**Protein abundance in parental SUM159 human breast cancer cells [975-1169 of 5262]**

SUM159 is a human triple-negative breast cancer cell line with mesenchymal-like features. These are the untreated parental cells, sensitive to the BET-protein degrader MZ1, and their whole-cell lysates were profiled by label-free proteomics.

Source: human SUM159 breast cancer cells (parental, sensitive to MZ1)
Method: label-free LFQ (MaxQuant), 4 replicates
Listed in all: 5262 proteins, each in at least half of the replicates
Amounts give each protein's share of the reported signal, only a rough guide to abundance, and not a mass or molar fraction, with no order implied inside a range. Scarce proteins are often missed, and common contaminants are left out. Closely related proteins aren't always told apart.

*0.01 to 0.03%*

| gene name | accession | name |
| --- | --- | --- |
| ACIN1 | Q9UKV3 | Apoptotic chromatin condensation inducer in the nucleus |
| ACTL6A | O96019 | Actin-like protein 6A |
| ACTR1A | P61163 | Alpha-centractin |
| ADK | P55263 | Adenosine kinase |
| ADSS2 | P30520 | Adenylosuccinate synthetase isozyme 2 |
| AHNAK2 | Q8IVF2 | Protein AHNAK2 |
| AKR1D1 | P51857 | Aldo-keto reductase family 1 member D1 |
| ANP32E | Q9BTT0 | Acidic leucine-rich nuclear phosphoprotein 32 family member E |
| AP1G1 | O43747 | AP-1 complex subunit gamma-1 |
| ARHGEF2 | Q92974 | Rho guanine nucleotide exchange factor 2 |
| ARL6IP5 | O75915 | PRA1 family protein 3 |
| ASNS | P08243 | Asparagine synthetase [glutamine-hydrolyzing] |
| ASS1 | P00966 | Argininosuccinate synthase |
| ATP5F1D | P30049 | ATP synthase F(1) complex subunit delta, mitochondrial |
| ATP5MG | O75964 | ATP synthase F(0) complex subunit g, mitochondrial |
| ATP5MK | Q96IX5 | ATP synthase F(0) complex subunit k, mitochondrial |
| ATP6V1B2 | P21281 | V-type proton ATPase subunit B, brain isoform |
| BAG6 | P46379 | Large proline-rich protein BAG6 |
| BID | P55957 | BH3-interacting domain death agonist |
| CABP7 | Q86V35 | Calcium-binding protein 7 |
| CAPNS1 | P04632 | Calpain small subunit 1 |
| CARM1 | Q86X55 | Histone-arginine methyltransferase CARM1 |
| CAVIN3 | Q969G5 | Caveolae-associated protein 3 |
| CBX5 | P45973 | Chromobox protein homolog 5 |
| CCAR1 | Q8IX12 | Cell division cycle and apoptosis regulator protein 1 |
| CCDC47 | Q96A33 | PAT complex subunit CCDC47 |
| CD47 | Q08722 | Leukocyte surface antigen CD47 |
| CD59 | P13987 | CD59 glycoprotein |
| CDC42 | P60953 | Cell division control protein 42 homolog |
| CDC5L | Q99459 | Cell division cycle 5-like protein |
| CDH2 | P19022 | Cadherin-2 |
| CIAPIN1 | Q6FI81 | Anamorsin |
| COX6C | P09669 | Cytochrome c oxidase subunit 6C |
| CRYZ | Q08257 | Quinone oxidoreductase |
| CTNNB1 | P35222 | Catenin beta-1 |
| CUTA | O60888 | Protein CutA |
| DBNL | Q9UJU6 | Drebrin-like protein |
| DDX18 | Q9NVP1 | ATP-dependent RNA helicase DDX18 |
| DDX23 | Q9BUQ8 | Probable ATP-dependent RNA helicase DDX23 |
| DDX24 | Q9GZR7 | ATP-dependent RNA helicase DDX24 |
| DEK | P35659 | Protein DEK |
| DHX30 | Q7L2E3 | ATP-dependent RNA helicase DHX30 |
| DNAJA2 | O60884 | DnaJ homolog subfamily A member 2 |
| DNAJB1 | P25685 | DnaJ homolog subfamily B member 1 |
| DNAJC7 | Q99615 | DnaJ homolog subfamily C member 7 |
| DUT | P33316 | Deoxyuridine 5'-triphosphate nucleotidohydrolase, mitochondrial |
| ECH1 | Q13011 | Delta(3,5)-Delta(2,4)-dienoyl-CoA isomerase, mitochondrial |
| EDF1 | O60869 | Endothelial differentiation-related factor 1 |
| EDIL3 | O43854 | EGF-like repeat and discoidin I-like domain-containing protein 3 |
| EIF2AK2 | P19525 | Interferon-induced, double-stranded RNA-activated protein kinase |
| EIF3K | Q9UBQ5 | Eukaryotic translation initiation factor 3 subunit K |
| EIF4E | P06730 | Eukaryotic translation initiation factor 4E |
| EMC1 | Q8N766 | ER membrane protein complex subunit 1 |
| ENO2 | P09104 | Gamma-enolase |
| EXOSC10 | Q01780 | Exosome complex component 10 |
| FAM114A1 | Q8IWE2 | Protein NOXP20 |
| FBL | P22087 | rRNA 2'-O-methyltransferase fibrillarin |
| FHL2 | Q14192 | Four and a half LIM domains protein 2 |
| G3BP2 | Q9UN86 | Ras GTPase-activating protein-binding protein 2 |
| GBP1 | P32455 | Guanylate-binding protein 1 |
| GDI1 | P31150 | Rab GDP dissociation inhibitor alpha |
| GEMIN5 | Q8TEQ6 | Gem-associated protein 5 |
| GIGYF2 | Q6Y7W6 | GRB10-interacting GYF protein 2 |
| GLRX | P35754 | Glutaredoxin-1 |
| GNG12 | Q9UBI6 | Guanine nucleotide-binding protein G(I)/G(S)/G(O) subunit gamma-12 |
| GNPDA1 | P46926 | Glucosamine-6-phosphate deaminase 1 |
| GOLGB1 | Q14789 | Golgin subfamily B member 1 |
| GPD2 | P43304 | Glycerol-3-phosphate dehydrogenase, mitochondrial |
| GPS1 | Q13098 | COP9 signalosome complex subunit 1 |
| GRHPR | Q9UBQ7 | Glyoxylate reductase/hydroxypyruvate reductase |
| GTF2F1 | P35269 | General transcription factor IIF subunit 1 |
| H3C15 | Q71DI3 | Histone H3.2 |
| HMGA1 | P17096 | High mobility group protein HMG-I/HMG-Y |
| HMGB2 | P26583 | High mobility group protein B2 |
| IPO4 | Q8TEX9 | Importin-4 |
| ITGA3 | P26006 | Integrin alpha-3 |
| LAMP2 | P13473 | Lysosome-associated membrane glycoprotein 2 |
| LRRC47 | Q8N1G4 | Leucine-rich repeat-containing protein 47 |
| LSM2 | Q9Y333 | U6 snRNA-associated Sm-like protein LSm2 |
| LSS | P48449 | Lanosterol synthase |
| MAGED2 | Q9UNF1 | Melanoma-associated antigen D2 |
| MAP2K1 | Q02750 | Dual specificity mitogen-activated protein kinase kinase 1 |
| MAPRE2 | Q15555 | Microtubule-associated protein RP/EB family member 2 |
| MESD | Q14696 | LRP chaperone MESD |
| MRPL12 | P52815 | Large ribosomal subunit protein bL12m |
| NAA10 | P41227 | N-alpha-acetyltransferase 10 |
| NAA50 | Q9GZZ1 | N-alpha-acetyltransferase 50 |
| NAPA | P54920 | Alpha-soluble NSF attachment protein |
| NAT10 | Q9H0A0 | RNA cytidine acetyltransferase |
| NCBP1 | Q09161 | Nuclear cap-binding protein subunit 1 |
| NCKAP1 | Q9Y2A7 | Nck-associated protein 1 |
| NDUFS1 | P28331 | NADH-ubiquinone oxidoreductase 75 kDa subunit, mitochondrial |
| NFKB1 | P19838 | Nuclear factor NF-kappa-B p105 subunit |
| NPLOC4 | Q8TAT6 | Nuclear protein localization protein 4 homolog |
| NRDC | O43847 | Nardilysin |
| NT5DC1 | Q5TFE4 | 5'-nucleotidase domain-containing protein 1 |
| NTPCR | Q9BSD7 | Cancer-related nucleoside-triphosphatase |
| NUFIP2 | Q7Z417 | FMR1-interacting protein NUFIP2 |
| NUP107 | P57740 | Nuclear pore complex protein Nup107 |
| NUP133 | Q8WUM0 | Nuclear pore complex protein Nup133 |
| NUP205 | Q92621 | Nuclear pore complex protein Nup205 |
| NUP98 | P52948 | Nuclear pore complex protein Nup98-Nup96 |
| OPA1 | O60313 | Dynamin-like GTPase OPA1, mitochondrial |
| OXSR1 | O95747 | Serine/threonine-protein kinase OSR1 |
| P3H1 | Q32P28 | Prolyl 3-hydroxylase 1 |
| P4HA2 | O15460 | Prolyl 4-hydroxylase subunit alpha-2 |
| PAFAH1B2 | P68402 | Platelet-activating factor acetylhydrolase IB subunit alpha2 |
| PAFAH1B3 | Q15102 | Platelet-activating factor acetylhydrolase IB subunit alpha1 |
| PAK2 | Q13177 | Serine/threonine-protein kinase PAK 2 |
| PALLD | Q8WX93 | Palladin |
| PARP4 | Q9UKK3 | Protein mono-ADP-ribosyltransferase PARP4 |
| PCYOX1 | Q9UHG3 | Prenylcysteine oxidase 1 |
| PDS5B | Q9NTI5 | Sister chromatid cohesion protein PDS5 homolog B |
| PDXK | O00764 | Pyridoxal kinase |
| PES1 | O00541 | Pescadillo homolog |
| PFKL | P17858 | ATP-dependent 6-phosphofructokinase, liver type |
| PFN2 | P35080 | Profilin-2 |
| PGM3 | O95394 | Phosphoacetylglucosamine mutase |
| PITPNB | P48739 | Phosphatidylinositol transfer protein beta isoform |
| PLAA | Q9Y263 | Phospholipase A-2-activating protein |
| PPA2 | Q9H2U2 | Inorganic pyrophosphatase 2, mitochondrial |
| PPP1CB | P62140 | Serine/threonine-protein phosphatase PP1-beta catalytic subunit |
| PPP1R7 | Q15435 | Protein phosphatase 1 regulatory subunit 7 |
| PRKAR2A | P13861 | cAMP-dependent protein kinase type II-alpha regulatory subunit |
| PSMD4 | P55036 | 26S proteasome non-ATPase regulatory subunit 4 |
| PTGR1 | Q14914 | Prostaglandin reductase 1 |
| PTK7 | Q13308 | Inactive tyrosine-protein kinase 7 |
| PYCR1 | P32322 | Pyrroline-5-carboxylate reductase 1, mitochondrial |
| QKI | Q96PU8 | KH domain-containing RNA-binding protein QKI |
| RAB18 | Q9NP72 | Ras-related protein Rab-18 |
| RAB2A | P61019 | Ras-related protein Rab-2A |
| RAC2 | P15153 | Ras-related C3 botulinum toxin substrate 2 |
| RAD50 | Q92878 | DNA repair protein RAD50 |
| RBBP4 | Q09028 | Histone-binding protein RBBP4 |
| RBBP7 | Q16576 | Histone-binding protein RBBP7 |
| RBM25 | P49756 | RNA-binding protein 25 |
| RBM39 | Q14498 | RNA-binding protein 39 |
| RBM8A | Q9Y5S9 | RNA-binding protein 8A |
| RCN3 | Q96D15 | Reticulocalbin-3 |
| RPA1 | P27694 | Replication protein A 70 kDa DNA-binding subunit |
| RPL36A/RPL36AL | P83881 | Large ribosomal subunit protein eL42 |
| RRP12 | Q5JTH9 | RRP12-like protein |
| S100A2 | P29034 | Protein S100-A2 |
| SACS | Q9NZJ4 | Sacsin |
| SAE1 | Q9UBE0 | SUMO-activating enzyme subunit 1 |
| SCFD1 | Q8WVM8 | Sec1 family domain-containing protein 1 |
| SDCBP | O00560 | Syntenin-1 |
| SEC13 | P55735 | Protein SEC13 homolog |
| SEC24C | P53992 | Protein transport protein Sec24C |
| SEC24D | O94855 | Protein transport protein Sec24D |
| SEC63 | Q9UGP8 | Translocation protein SEC63 homolog |
| SFXN3 | Q9BWM7 | Sideroflexin-3 |
| SGTA | O43765 | Small glutamine-rich tetratricopeptide repeat-containing protein alpha |
| SH3GL1 | Q99961 | Endophilin-A2 |
| SLC25A1 | P53007 | Tricarboxylate transport protein, mitochondrial |
| SLC25A11 | Q02978 | Mitochondrial 2-oxoglutarate/malate carrier protein |
| SLC25A24 | Q6NUK1 | Mitochondrial adenyl nucleotide antiporter SLC25A24 |
| SMCHD1 | A6NHR9 | Structural maintenance of chromosomes flexible hinge domain-containing protein 1 |
| SMS | P52788 | Spermine synthase |
| SORD | Q00796 | Sorbitol dehydrogenase |
| SPAG9 | O60271 | C-Jun-amino-terminal kinase-interacting protein 4 |
| SPCS3 | P61009 | Signal peptidase complex subunit 3 |
| SRPK1 | Q96SB4 | SRSF protein kinase 1 |
| SRRT | Q9BXP5 | Serrate RNA effector molecule homolog |
| SUGT1 | Q9Y2Z0 | Protein SGT1 homolog |
| SUN2 | Q9UH99 | SUN domain-containing protein 2 |
| SYNE1 | Q8NF91 | Nesprin-1 |
| SYNE2 | Q8WXH0 | Nesprin-2 |
| TBCB | Q99426 | Tubulin-folding cofactor B |
| TBL3 | Q12788 | Transducin beta-like protein 3 |
| TCOF1 | Q13428 | Treacle protein |
| TFG | Q92734 | Protein TFG |
| THBS1 | P07996 | Thrombospondin-1 |
| TIMM44 | O43615 | Mitochondrial import inner membrane translocase subunit TIM44 |
| TMED7 | Q9Y3B3 | Transmembrane emp24 domain-containing protein 7 |
| TMEM214 | Q6NUQ4 | Transmembrane protein 214 |
| TMEM33 | P57088 | Transmembrane protein 33 |
| TMX3 | Q96JJ7 | Protein disulfide-isomerase TMX3 |
| TOR1AIP1 | Q5JTV8 | Torsin-1A-interacting protein 1 |
| TPD52 | P55327 | Tumor protein D52 |
| TPM2 | P07951 | Tropomyosin beta chain |
| TSN | Q15631 | Translin |
| TWF2 | Q6IBS0 | Twinfilin-2 |
| TXNDC12 | O95881 | Thioredoxin domain-containing protein 12 |
| TXNDC17 | Q9BRA2 | Thioredoxin domain-containing protein 17 |
| TYMP | P19971 | Thymidine phosphorylase |
| U2SURP | O15042 | U2 snRNP-associated SURP motif-containing protein |
| UCHL5 | Q9Y5K5 | Ubiquitin carboxyl-terminal hydrolase isozyme L5 |
| UFL1 | O94874 | E3 UFM1-protein ligase 1 |
| USP10 | Q14694 | Ubiquitin carboxyl-terminal hydrolase 10 |
| UTRN | P46939 | Utrophin |
| VASP | P50552 | Vasodilator-stimulated phosphoprotein |
| VPS29 | Q9UBQ0 | Vacuolar protein sorting-associated protein 29 |
| WDR12 | Q9GZL7 | Ribosome biogenesis protein WDR12 |
| ZC3HAV1 | Q7Z2W4 | Zinc finger CCCH-type antiviral protein 1 |